## Sus scrofa XP_003483583.1 (phosphoglycerate mutase 1)

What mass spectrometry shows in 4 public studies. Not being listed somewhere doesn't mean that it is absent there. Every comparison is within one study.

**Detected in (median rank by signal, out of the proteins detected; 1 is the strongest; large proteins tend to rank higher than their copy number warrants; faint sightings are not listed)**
muscle satellite cells: no. 46 of 2700 (1 study)
heart: no. 120 of 1300 (2 studies, 81 to 170)
maxillary alveolar bone: no. 270 of 430 (1 study)
mandibular alveolar bone: no. 270 of 400 (1 study)
skeletal muscle: no. 580 of 1800 (2 studies, 470 to 680)
skeletal muscle (thigh): no. 600 of 1700 (1 study)
skeletal muscle (upper arm): no. 580 of 1600 (1 study)

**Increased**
skeletal muscle of domestic pigs; DMD exon 52 deletion vs wild type, younger than 1 week: 2.4x (n=4)